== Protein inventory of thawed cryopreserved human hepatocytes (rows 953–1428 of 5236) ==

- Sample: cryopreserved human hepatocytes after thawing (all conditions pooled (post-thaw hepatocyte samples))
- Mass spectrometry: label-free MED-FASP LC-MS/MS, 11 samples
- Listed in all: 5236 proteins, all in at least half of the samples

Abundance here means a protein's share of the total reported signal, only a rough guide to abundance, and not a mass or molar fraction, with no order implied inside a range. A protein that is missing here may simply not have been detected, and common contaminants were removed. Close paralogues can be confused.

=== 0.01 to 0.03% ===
- ABCB4 (Phosphatidylcholine translocator ABCB4)
- ACAD10 (Acyl-CoA dehydrogenase family member 10)
- ACOX3 (Peroxisomal acyl-coenzyme A oxidase 3)
- ACSS2 (Acetyl-coenzyme A synthetase, cytoplasmic)
- ADAR (Double-stranded RNA-specific adenosine deaminase)
- AFDN (Afadin)
- AGPAT3 (1-acyl-sn-glycerol-3-phosphate acyltransferase gamma)
- AGPS (Alkyldihydroxyacetonephosphate synthase, peroxisomal)
- AK1 (Adenylate kinase isoenzyme 1)
- AKAP1 (A-kinase anchor protein 1, mitochondrial)
- AKR1C2 (Aldo-keto reductase family 1 member C2)
- ALDOA (Fructose-bisphosphate aldolase A)
- ALG2 (Alpha-1,3/1,6-mannosyltransferase ALG2)
- ALG5 (Dolichyl-phosphate beta-glucosyltransferase)
- AMACR (Alpha-methylacyl-CoA racemase)
- AP1B1 (AP-1 complex subunit beta-1)
- AP2A2 (AP-2 complex subunit alpha-2)
- AP2M1 (AP-2 complex subunit mu)
- APEH (Acylamino-acid-releasing enzyme)
- APEX1 (DNA repair nuclease/redox regulator APEX1)
- APOC1 (Apolipoprotein C-I)
- APOD (Apolipoprotein D)
- APOOL (MICOS complex subunit MIC27)
- ARF4 (ADP-ribosylation factor 4)
- ARF6 (ADP-ribosylation factor 6)
- ARHGDIA (Rho GDP-dissociation inhibitor 1)
- ARL8A (ADP-ribosylation factor-like protein 8A)
- ASAH1 (Acid ceramidase)
- ASGR2 (Asialoglycoprotein receptor 2)
- ATIC (Bifunctional purine biosynthesis protein ATIC)
- ATP5IF1 (ATPase inhibitor, mitochondrial)
- ATP5MF (ATP synthase F(0) complex subunit f, mitochondrial)
- BBOX1 (Gamma-butyrobetaine dioxygenase)
- BCLAF1 (Bcl-2-associated transcription factor 1)
- BCO2 (Carotenoid-cleaving dioxygenase, mitochondrial)
- BZW1 (eIF5-mimic protein 2)
- CAP1 (Adenylyl cyclase-associated protein 1)
- CAPRIN1 (Caprin-1)
- CAPZA2 (F-actin-capping protein subunit alpha-2)
- CD81 (CD81 antigen)
- CDC5L (Cell division cycle 5-like protein)
- CDK5RAP3 (CDK5 regulatory subunit-associated protein 3)
- CLASP1 (CLIP-associating protein 1)
- CLINT1 (Clathrin interactor 1)
- CLMN (Calmin)
- CLTB (Clathrin light chain B)
- CNPY2 (Protein canopy homolog 2)
- COA3 (Cytochrome c oxidase assembly factor 3 homolog, mitochondrial)
- COASY (Bifunctional coenzyme A synthase)
- COQ5 (2-methoxy-6-polyprenyl-1,4-benzoquinol methylase, mitochondrial)
- CORO1B (Coronin-1B)
- CORO1C (Coronin-1C)
- COX7C (Cytochrome c oxidase subunit 7C, mitochondrial)
- CP (Ceruloplasmin)
- CPNE3 (Copine-3)
- CYB5B (Cytochrome b5 type B)
- CYP4F12 (Cytochrome P450 4F12)
- DDX46 (Probable ATP-dependent RNA helicase DDX46)
- DERL1 (Derlin-1)
- DHRS2 (Dehydrogenase/reductase SDR family member 2, mitochondrial)
- DHRS3 (Short-chain dehydrogenase/reductase 3)
- DHRS7 (Dehydrogenase/reductase SDR family member 7)
- DHX15 (ATP-dependent RNA helicase DHX15)
- DIAPH1 (Protein diaphanous homolog 1)
- DNAJA2 (DnaJ homolog subfamily A member 2)
- DNAJA3 (DnaJ homolog subfamily A member 3, mitochondrial)
- DNAJB11 (DnaJ homolog subfamily B member 11)
- DNAJC3 (DnaJ homolog subfamily C member 3)
- DNPEP (Aspartyl aminopeptidase)
- DPP4 (Dipeptidyl peptidase 4)
- DPP7 (Dipeptidyl peptidase 2)
- DYNLL2 (Dynein light chain 2, cytoplasmic)
- ECHDC1 (Ethylmalonyl-CoA decarboxylase)
- ECPAS (Proteasome adapter and scaffold protein ECM29)
- EGFR (Epidermal growth factor receptor)
- EI24 (Etoposide-induced protein 2.4 homolog)
- EIF2S1 (Eukaryotic translation initiation factor 2 subunit 1)
- EIF3C/EIF3CL (Eukaryotic translation initiation factor 3 subunit C)
- EIF3L (Eukaryotic translation initiation factor 3 subunit L)
- EIF4B (Eukaryotic translation initiation factor 4B)
- EML4 (Echinoderm microtubule-associated protein-like 4)
- ENPP1 (Ectonucleotide pyrophosphatase/phosphodiesterase family member 1)
- ERG28 (Ergosterol biosynthetic protein 28 homolog)
- ERH (Enhancer of rudimentary homolog)
- ERO1A (ERO1-like protein alpha)
- FARP1 (FERM, ARHGEF and pleckstrin domain-containing protein 1)
- FAU (Ubiquitin-like FUBI-ribosomal protein eS30 fusion protein)
- FKBP3 (Peptidyl-prolyl cis-trans isomerase FKBP3)
- FLOT1 (Flotillin-1)
- FLOT2 (Flotillin-2)
- FN1 (Fibronectin)
- FUBP3 (Far upstream element-binding protein 3)
- GALE (UDP-glucose 4-epimerase)
- GBP1 (Guanylate-binding protein 1)
- GCLC (Glutamate--cysteine ligase catalytic subunit)
- GLO1 (Lactoylglutathione lyase)
- GLUL (Glutamine synthetase)
- GLYATL1 (Glycine N-acyltransferase-like protein 1)
- GNG12 (Guanine nucleotide-binding protein G(I)/G(S)/G(O) subunit gamma-12)
- GNMT (Glycine N-methyltransferase)
- GPAM (Glycerol-3-phosphate acyltransferase 1, mitochondrial)
- GPX1 (Glutathione peroxidase 1)
- GSTA1 (Glutathione S-transferase A1)
- H2AZ1/H2AZ2 (Histone H2A.Z)
- HLA-A (HLA class I histocompatibility antigen, A alpha chain)
- HLA-C (HLA class I histocompatibility antigen, C alpha chain)
- HM13 (Signal peptide peptidase)
- HMOX1 (Heme oxygenase 1)
- HMOX2 (Heme oxygenase 2)
- HNRNPH3 (Heterogeneous nuclear ribonucleoprotein H3)
- HNRNPUL2 (Heterogeneous nuclear ribonucleoprotein U-like protein 2)
- HSPA4 (Heat shock 70 kDa protein 4)
- HTATIP2 (Protein HTATIP2)
- IBA57 (Iron-sulfur cluster assembly factor IBA57, mitochondrial)
- IDH3A (Isocitrate dehydrogenase [NAD] subunit alpha, mitochondrial)
- IDH3B (Isocitrate dehydrogenase [NAD] subunit beta, mitochondrial)
- ITIH1 (Inter-alpha-trypsin inhibitor heavy chain H1)
- ITIH4 (Inter-alpha-trypsin inhibitor heavy chain H4)
- KIAA1217 (Sickle tail protein homolog)
- L2HGDH (L-2-hydroxyglutarate dehydrogenase, mitochondrial)
- LASP1 (LIM and SH3 domain protein 1)
- LGALS3BP (Galectin-3-binding protein)
- LHPP (Phospholysine phosphohistidine inorganic pyrophosphate phosphatase)
- LMNB2 (Lamin-B2)
- LNPK (Endoplasmic reticulum junction formation protein lunapark)
- LRRC47 (Leucine-rich repeat-containing protein 47)
- LTA4H (Leukotriene A-4 hydrolase)
- LYPLAL1 (Lysophospholipase-like protein 1)
- MACROH2A1 (Core histone macro-H2A.1)
- MRPL46 (Large ribosomal subunit protein mL46)
- MT-ND4 (NADH-ubiquinone oxidoreductase chain 4)
- MT-ND5 (NADH-ubiquinone oxidoreductase chain 5)
- MTARC1 (Mitochondrial amidoxime-reducing component 1)
- MTX1 (Metaxin-1)
- MTX2 (Metaxin-2)
- MVK (Mevalonate kinase)
- MYBBP1A (Myb-binding protein 1A)
- MYO1C (Unconventional myosin-Ic)
- MYO1D (Unconventional myosin-Id)
- NAAA (N-acylethanolamine-hydrolyzing acid amidase)
- NAPRT (Nicotinate phosphoribosyltransferase)
- NAT8 (N-acetyltransferase 8)
- NCLN (BOS complex subunit NCLN)
- NDUFA8 (NADH dehydrogenase [ubiquinone] 1 alpha subcomplex subunit 8)
- NDUFB5 (NADH dehydrogenase [ubiquinone] 1 beta subcomplex subunit 5, mitochondrial)
- NDUFS5 (NADH dehydrogenase [ubiquinone] iron-sulfur protein 5)
- NIPSNAP3A (Protein NipSnap homolog 3A)
- NLN (Neurolysin, mitochondrial)
- NOC3L (Nucleolar complex protein 3 homolog)
- NSF (Vesicle-fusing ATPase)
- NUP210 (Nuclear pore membrane glycoprotein 210)
- OPLAH (5-oxoprolinase)
- PABPC4 (Polyadenylate-binding protein 4)
- PAICS (Bifunctional phosphoribosylaminoimidazole carboxylase/phosphoribosylaminoimidazole succinocarboxamide synthetase)
- PALM2AKAP2 (PALM2-AKAP2 fusion protein)
- PAPSS2 (Bifunctional 3'-phosphoadenosine 5'-phosphosulfate synthase 2)
- PCBD1 (Pterin-4-alpha-carbinolamine dehydratase)
- PDCD6IP (Programmed cell death 6-interacting protein)
- PDHX (Pyruvate dehydrogenase protein X component, mitochondrial)
- PEX11B (Peroxisomal membrane protein 11B)
- PEX14 (Peroxisomal membrane protein PEX14)
- PEX3 (Peroxisomal biogenesis factor 3)
- PGLS (6-phosphogluconolactonase)
- PNN (Pinin)
- PNPT1 (Polyribonucleotide nucleotidyltransferase 1, mitochondrial)
- POLDIP2 (Polymerase delta-interacting protein 2)
- POLG (DNA polymerase subunit gamma-1)
- PON2 (Serum paraoxonase/arylesterase 2)
- PRKACA (cAMP-dependent protein kinase catalytic subunit alpha)
- PRPF19 (Pre-mRNA-processing factor 19)
- PSMA4 (Proteasome subunit alpha type-4)
- PSMA5 (Proteasome subunit alpha type-5)
- PSMC1 (26S proteasome regulatory subunit 4)
- PSMC3 (26S proteasome regulatory subunit 6A)
- PSMC6 (26S proteasome regulatory subunit 10B)
- PSMD13 (26S proteasome non-ATPase regulatory subunit 13)
- PSMD14 (26S proteasome non-ATPase regulatory subunit 14)
- PSMD6 (26S proteasome non-ATPase regulatory subunit 6)
- PYGB (Glycogen phosphorylase, brain form)
- RAB10 (Ras-related protein Rab-10)
- RPL24 (Large ribosomal subunit protein eL24)
- RPL34 (Large ribosomal subunit protein eL34)
- RPS10 (Small ribosomal subunit protein eS10)
- RPS12 (Small ribosomal subunit protein eS12)
- RPS26/RPS26P11 (Small ribosomal subunit protein eS26)
- RTCB (RNA-splicing ligase RtcB homolog)
- RTN3 (Reticulon-3)
- SAFB (Scaffold attachment factor B1)
- SAR1A (Small COPII coat GTPase SAR1A)
- SCARB1 (Scavenger receptor class B member 1)
- SCARB2 (Lysosome membrane protein 2)
- SCFD1 (Sec1 family domain-containing protein 1)
- SCRIB (Protein scribble homolog)
- SDHC (Succinate dehydrogenase cytochrome b560 subunit, mitochondrial)
- SDR39U1 (Epimerase family protein SDR39U1)
- SDS (L-serine dehydratase/L-threonine deaminase)
- SEC11A (Signal peptidase complex catalytic subunit SEC11A)
- SEC24C (Protein transport protein Sec24C)
- SERPINH1 (Serpin H1)
- SFXN2 (Sideroflexin-2)
- SLIRP (SRA stem-loop-interacting RNA-binding protein, mitochondrial)
- SMC1A (Structural maintenance of chromosomes protein 1A)
- SNRPD1 (Small nuclear ribonucleoprotein Sm D1)
- SPCS2 (Signal peptidase complex subunit 2)
- SRRT (Serrate RNA effector molecule homolog)
- SRSF2 (Serine/arginine-rich splicing factor 2)
- SSB (Lupus La protein)
- ST6GAL1 (Beta-galactoside alpha-2,6-sialyltransferase 1)
- STAT1 (Signal transducer and activator of transcription 1-alpha/beta)
- STAT3 (Signal transducer and activator of transcription 3)
- STIP1 (Stress-induced-phosphoprotein 1)
- SUN2 (SUN domain-containing protein 2)
- SYNJ2BP-COX16 (Cytochrome c oxidase assembly protein COX16 homolog, mitochondrial)
- TACO1 (Translational activator of cytochrome c oxidase 1)
- TAF15 (TATA-binding protein-associated factor 2N)
- TBL2 (Transducin beta-like protein 2)
- TFAM (Transcription factor A, mitochondrial)
- TFR2 (Transferrin receptor protein 2)
- THUMPD3 (tRNA (guanine(6)-N(2))-methyltransferase THUMP3)
- TJP1 (Tight junction protein 1)
- TMBIM6 (Bax inhibitor 1)
- TMCO1 (Calcium load-activated calcium channel)
- TMED9 (Transmembrane emp24 domain-containing protein 9)
- TMEM126A (Transmembrane protein 126A)
- TMEM97 (Sigma intracellular receptor 2)
- TMX1 (Thioredoxin-related transmembrane protein 1)
- TOR1AIP2 (Torsin-1A-interacting protein 2)
- TPP2 (Tripeptidyl-peptidase 2)
- TRIM25 (E3 ubiquitin/ISG15 ligase TRIM25)
- TRMT10C (tRNA methyltransferase 10 homolog C)
- TTC36 (Tetratricopeptide repeat protein 36)
- TTC38 (Tetratricopeptide repeat protein 38)
- TUBB (Tubulin beta chain)
- TXN2 (Thioredoxin, mitochondrial)
- TXNRD1 (Thioredoxin reductase 1, cytoplasmic)
- U2AF2 (Splicing factor U2AF 65 kDa subunit)
- UGT2A3 (UDP-glucuronosyltransferase 2A3)
- UQCR10 (Cytochrome b-c1 complex subunit 9)
- UTRN (Utrophin)
- VPS35 (Vacuolar protein sorting-associated protein 35)
- XPNPEP3 (Xaa-Pro aminopeptidase 3)
- YARS2 (Tyrosine--tRNA ligase, mitochondrial)
- YWHAZ (14-3-3 protein zeta/delta)

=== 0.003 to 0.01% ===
- A1BG (Alpha-1B-glycoprotein)
- ABCA8 (ABC-type organic anion transporter ABCA8)
- ABCB1 (ATP-dependent translocase ABCB1)
- ABCB7 (Iron-sulfur clusters transporter ABCB7, mitochondrial)
- ABCC3 (ATP-binding cassette sub-family C member 3)
- ACIN1 (Apoptotic chromatin condensation inducer in the nucleus)
- ACP2 (Lysosomal acid phosphatase)
- ACSL3 (Fatty acid CoA ligase Acsl3)
- AGK (Acylglycerol kinase, mitochondrial)
- AIG1 (Androgen-induced gene 1 protein)
- ALDOC (Fructose-bisphosphate aldolase C)
- ANO10 (Anoctamin-10)
- ANO6 (Anoctamin-6)
- ANP32A (Acidic leucine-rich nuclear phosphoprotein 32 family member A)
- ANXA7 (Annexin A7)
- API5 (Apoptosis inhibitor 5)
- APOA2 (Apolipoprotein A-II)
- APOC2 (Apolipoprotein C-II)
- APOC3 (Apolipoprotein C-III)
- ARMC10 (Armadillo repeat-containing protein 10)
- ARPC4 (Actin-related protein 2/3 complex subunit 4)
- ARPC5 (Actin-related protein 2/3 complex subunit 5)
- ATP5F1D (ATP synthase F(1) complex subunit delta, mitochondrial)
- ATP6V1A (V-type proton ATPase catalytic subunit A)
- AZGP1 (Zinc-alpha-2-glycoprotein)
- BCAP29 (B-cell receptor-associated protein 29)
- BCKDHB (2-oxoisovalerate dehydrogenase subunit beta, mitochondrial)
- BCL2L13 (Bcl-2-like protein 13)
- BCS1L (Mitochondrial chaperone BCS1)
- BHMT2 (S-methylmethionine--homocysteine S-methyltransferase BHMT2)
- BLOC1S6 (Biogenesis of lysosome-related organelles complex 1 subunit 6)
- BSG (Basigin)
- CAMK2D (Calcium/calmodulin-dependent protein kinase type II subunit delta)
- CAMK2G (Calcium/calmodulin-dependent protein kinase type II subunit gamma)
- CAPN5 (Calpain-5)
- CAPNS1 (Calpain small subunit 1)
- CAPZB (F-actin-capping protein subunit beta)
- CCAR2 (Cell cycle and apoptosis regulator protein 2)
- CCDC90B (Coiled-coil domain-containing protein 90B, mitochondrial)
- CDC27 (Cell division cycle protein 27 homolog)
- CDC42 (Cell division control protein 42 homolog)
- CFH (Complement factor H)
- CHCHD6 (MICOS complex subunit MIC25)
- CLPB (Mitochondrial disaggregase)
- CLTA (Clathrin light chain A)
- CLU (Clusterin)
- COL1A1 (Collagen alpha-1(I) chain)
- COPE (Coatomer subunit epsilon)
- COQ6 (Ubiquinone biosynthesis monooxygenase COQ6, mitochondrial)
- COQ8A (Atypical kinase COQ8A, mitochondrial)
- COX7A2L (Cytochrome c oxidase subunit 7A2-like, mitochondrial)
- CTSA (Lysosomal protective protein)
- CYP20A1 (Cytochrome P450 20A1)
- CYP3A5 (Cytochrome P450 3A5)
- D2HGDH (D-2-hydroxyglutarate dehydrogenase, mitochondrial)
- DARS2 (Aspartate--tRNA ligase, mitochondrial)
- DDX3X (ATP-dependent RNA helicase DDX3X)
- DGLUCY (D-glutamate cyclase, mitochondrial)
- DKC1 (H/ACA ribonucleoprotein complex subunit DKC1)
- DNAJB1 (DnaJ homolog subfamily B member 1)
- DPAGT1 (UDP-N-acetylglucosamine--dolichyl-phosphate N-acetylglucosaminephosphotransferase)
- DPM1 (Dolichol-phosphate mannosyltransferase subunit 1)
- EHBP1 (EH domain-binding protein 1)
- EIF2S3/EIF2S3B (Eukaryotic translation initiation factor 2 subunit 3)
- EIF3B (Eukaryotic translation initiation factor 3 subunit B)
- EIF3D (Eukaryotic translation initiation factor 3 subunit D)
- EIF3E (Eukaryotic translation initiation factor 3 subunit E)
- EIF4A2 (Eukaryotic initiation factor 4A-II)
- EIF6 (Eukaryotic translation initiation factor 6)
- ELANE (Neutrophil elastase)
- EMC1 (ER membrane protein complex subunit 1)
- EMD (Emerin)
- ERAP1 (Endoplasmic reticulum aminopeptidase 1)
- ERC1 (ELKS/Rab6-interacting/CAST family member 1)
- ERCC2 (General transcription and DNA repair factor IIH helicase subunit XPD)
- EWSR1 (RNA-binding protein EWS)
- FDFT1 (Squalene synthase)
- FERMT2 (Fermitin family homolog 2)
- FKBP11 (Peptidyl-prolyl cis-trans isomerase FKBP11)
- FKBP5 (Peptidyl-prolyl cis-trans isomerase FKBP5)
- FKBP8 (Peptidyl-prolyl cis-trans isomerase FKBP8)
- FNDC3A (Fibronectin type-III domain-containing protein 3A)
- FUBP1 (Far upstream element-binding protein 1)
- FUCA1 (Tissue alpha-L-fucosidase)
- FUNDC2 (FUN14 domain-containing protein 2)
- FXN (Frataxin, mitochondrial)
- G3BP1 (Ras GTPase-activating protein-binding protein 1)
- GALM (Galactose mutarotase)
- GDA (Guanine deaminase)
- GFPT1 (Glutamine--fructose-6-phosphate aminotransferase [isomerizing] 1)
- GGT1/GGT2P/GGT3P (Glutathione hydrolase 1 proenzyme)
- GLB1 (Beta-galactosidase)
- GLOD4 (Glyoxalase domain-containing protein 4)
- GLRX (Glutaredoxin-1)
- GLRX5 (Glutaredoxin-related protein 5, mitochondrial)
- GNA13 (Guanine nucleotide-binding protein subunit alpha-13)
- GNAI3 (Guanine nucleotide-binding protein G(i) subunit alpha-3)
- GNE (Bifunctional UDP-N-acetylglucosamine 2-epimerase/N-acetylmannosamine kinase)
- GOLGB1 (Golgin subfamily B member 1)
- GOLIM4 (Golgi integral membrane protein 4)
- GSTA3 (Glutathione S-transferase)
- GTF2I (General transcription factor II-I)
- GYG2 (Glycogenin-2)
- GYS1 (Glycogen [starch] synthase, muscle)
- HAL (Histidine ammonia-lyase)
- HEXA (Beta-hexosaminidase subunit alpha)
- HMGB1 (High mobility group protein B1)
- HNMT (Histamine N-methyltransferase)
- HNRNPDL (Heterogeneous nuclear ribonucleoprotein D-like)
- HNRNPUL1 (Heterogeneous nuclear ribonucleoprotein U-like protein 1)
- HPGD (15-hydroxyprostaglandin dehydrogenase [NAD(+)])
- HRG (Histidine-rich glycoprotein)
- HTRA2 (Serine protease HTRA2, mitochondrial)
- IARS1 (Isoleucine--tRNA ligase, cytoplasmic)
- IDI1 (Isopentenyl-diphosphate Delta-isomerase 1)
- IPO5 (Importin-5)
- ISOC2 (Isochorismatase domain-containing protein 2)
- KPNA6 (Importin subunit alpha-7)
- KYNU (Kynureninase)
- LGALS1 (Galectin-1)
- LSR (Lipolysis-stimulated lipoprotein receptor)
- LYPLA1 (Acyl-protein thioesterase 1)
- MACROD1 (ADP-ribose glycohydrolase MACROD1)
- MAN2A1 (Alpha-mannosidase 2)
- MAVS (Mitochondrial antiviral-signaling protein)
- MCEE (Methylmalonyl-CoA epimerase, mitochondrial)
- MECP2 (Methyl-CpG-binding protein 2)
- MOV10 (Helicase MOV-10)
- MPDU1 (Mannose-P-dolichol utilization defect 1 protein)
- MRPL11 (Large ribosomal subunit protein uL11m)
- MRPL14 (Large ribosomal subunit protein uL14m)
- MRPL17 (Large ribosomal subunit protein bL17m)
- MRPS26 (Small ribosomal subunit protein mS26)
- MTCH1 (Mitochondrial carrier homolog 1)
- NAGS (N-acetylglutamate synthase, mitochondrial)
- NAPA (Alpha-soluble NSF attachment protein)
- NAXE (NAD(P)H-hydrate epimerase)
- NDUFA11 (NADH dehydrogenase [ubiquinone] 1 alpha subcomplex subunit 11)
- NDUFA3 (NADH dehydrogenase [ubiquinone] 1 alpha subcomplex subunit 3)
- NDUFS4 (NADH dehydrogenase [ubiquinone] iron-sulfur protein 4, mitochondrial)
- NDUFS7 (NADH dehydrogenase [ubiquinone] iron-sulfur protein 7, mitochondrial)
- NDUFS8 (NADH dehydrogenase [ubiquinone] iron-sulfur protein 8, mitochondrial)
- NDUFV3 (NADH dehydrogenase [ubiquinone] flavoprotein 3, mitochondrial)
- NFS1 (Cysteine desulfurase)
- NHERF1 (Na(+)/H(+) exchange regulatory cofactor NHE-RF1)
- NME3 (Nucleoside diphosphate kinase 3)
- NMT1 (Glycylpeptide N-tetradecanoyltransferase 1)
- NSFL1C (NSFL1 cofactor p47)
- NUCB2 (Nucleobindin-2)
- NUDT6 (Nucleoside diphosphate-linked moiety X motif 6)
- OXA1L (Mitochondrial inner membrane protein OXA1L)
- PA2G4 (Proliferation-associated protein 2G4)
- PACSIN3 (Protein kinase C and casein kinase substrate in neurons protein 3)
- PARP9 (Protein mono-ADP-ribosyltransferase PARP9)
- PCMT1 (Protein-L-isoaspartate(D-aspartate) O-methyltransferase)
- PCYT2 (Ethanolamine-phosphate cytidylyltransferase)
- PEX11G (Peroxisomal membrane protein 11C)
- PHKA2 (Phosphorylase b kinase regulatory subunit alpha, liver isoform)
- PHRF1 (PHD and RING finger domain-containing protein 1)
- PICALM (Phosphatidylinositol-binding clathrin assembly protein)
- PIK3AP1 (Phosphoinositide 3-kinase adapter protein 1)
- PLPBP (Pyridoxal phosphate homeostasis protein)
- PNP (Purine nucleoside phosphorylase)
- PPA1 (Inorganic pyrophosphatase)
- PRKAA1 (5'-AMP-activated protein kinase catalytic subunit alpha-1)
- PRPS1/PRPS1L1 (Ribose-phosphate pyrophosphokinase 1)
- PSMB3 (Proteasome subunit beta type-3)
- PSMB7 (Proteasome subunit beta type-7)
- PSMB8 (Proteasome subunit beta type-8)
- PTGES2 (Prostaglandin E synthase 2)
- PTMS (Parathymosin)
- PURA (Transcriptional activator protein Pur-alpha)
- RAB18 (Ras-related protein Rab-18)
- RALB (Ras-related protein Ral-B)
- RALY (RNA-binding protein Raly)
- RBP5 (Retinol-binding protein 5)
- RGN (Regucalcin)
- RHOC (Rho-related GTP-binding protein RhoC)
- RNF170 (E3 ubiquitin-protein ligase RNF170)
- RNF185 (E3 ubiquitin-protein ligase RNF185)
- RPL36AL (Ribosomal protein eL42-like)
- RPL37A (Large ribosomal subunit protein eL43)
- RPL38 (Large ribosomal subunit protein eL38)
- RPS15A (Small ribosomal subunit protein uS8)
- RPS24 (Small ribosomal subunit protein eS24)
- RTN1 (Reticulon-1)
- SART3 (Spliceosome associated factor 3, U4/U6 recycling protein)
- SCO2 (Protein SCO2 homolog, mitochondrial)
- SEC24D (Protein transport protein Sec24D)
- SEL1L (Protein sel-1 homolog 1)
- SEPTIN7 (Septin-7)
- SEPTIN9 (Septin-9)
- SET/SETSIP (Protein SET)
- SIGMAR1 (Sigma non-opioid intracellular receptor 1)
- SLC16A1 (Monocarboxylate transporter 1)
- SLC25A16 (Solute carrier family 25 member 16)
- SLC25A42 (Mitochondrial coenzyme A transporter SLC25A42)
- SLC38A4 (Sodium-coupled neutral amino acid transporter 4)
- SLC39A14 (Metal cation symporter ZIP14)
- SLCO2B1 (Solute carrier organic anion transporter family member 2B1)
- SMC3 (Structural maintenance of chromosomes protein 3)
- SNRPA1 (U2 small nuclear ribonucleoprotein A')
- SNRPB/SNRPN (Small nuclear ribonucleoprotein-associated proteins B and B')
- SNRPD2 (Small nuclear ribonucleoprotein Sm D2)
- SORBS1 (Sorbin and SH3 domain-containing protein 1)
- SPATA20 (Spermatogenesis-associated protein 20)
- SRP54 (Signal recognition particle subunit SRP54)
- SRP68 (Signal recognition particle subunit SRP68)
- SRP72 (Signal recognition particle subunit SRP72)
- SSR3 (Translocon-associated protein subunit gamma)
- ST13/ST13P5/ST13P4 (Hsc70-interacting protein)
- SYNE2 (Nesprin-2)
- TARS1 (Threonine--tRNA ligase 1, cytoplasmic)
- TBCA (Tubulin-specific chaperone A)
- TM7SF2 (Delta(14)-sterol reductase TM7SF2)
- TMED4 (Transmembrane emp24 domain-containing protein 4)
- TMEM109 (Voltage-gated monoatomic cation channel TMEM109)
- TMEM135 (Transmembrane protein 135)
- TMEM245 (Transmembrane protein 245)
- TMEM258 (Dolichyl-diphosphooligosaccharide--protein glycosyltransferase subunit TMEM258)
- TMEM33 (Transmembrane protein 33)
- TMOD3 (Tropomodulin-3)
- TNKS1BP1 (182 kDa tankyrase-1-binding protein)
- TOMM40 (Mitochondrial import receptor subunit TOM40 homolog)
- TOR1AIP1 (Torsin-1A-interacting protein 1)
- TRAM1 (Translocating chain-associated membrane protein 1)
- TSTD1 (Thiosulfate:glutathione sulfurtransferase)
- UBE2N/UBE2NL (Ubiquitin-conjugating enzyme E2 N)
- UBXN4 (UBX domain-containing protein 4)
- UMPS (Uridine 5'-monophosphate synthase)
- VAT1 (Synaptic vesicle membrane protein VAT-1 homolog)
- XPO5 (Exportin-5)
- ZMPSTE24 (CAAX prenyl protease 1 homolog)